CTHT_0055290 (3-hydroxy-3-methylglutaryl coenzyme A reductase) in Chaetomium thermophilum

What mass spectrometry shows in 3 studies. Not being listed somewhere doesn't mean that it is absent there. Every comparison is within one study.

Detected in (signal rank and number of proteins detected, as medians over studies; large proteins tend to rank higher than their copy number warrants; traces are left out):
- mycelium | #940 of 3700 (1 study)
- cultured cells | #1900 of 5000 (1 study)

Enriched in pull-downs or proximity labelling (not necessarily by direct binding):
- SND3-TwinStrep/CCDC47-FLAG pull-down vs wild-type control pull-down, in anti-FLAG pull-downs from Chaetomium thermophilum membranes: 4.8-fold (n=4)
- SND3-TwinStrep/CCDC47-FLAG pull-down vs wild-type control pull-down, both in the ribosome-pellet fraction, in ribosome-pellet fraction of anti-FLAG pull-downs from Chaetomium thermophilum membranes: 2.1-fold (n=4)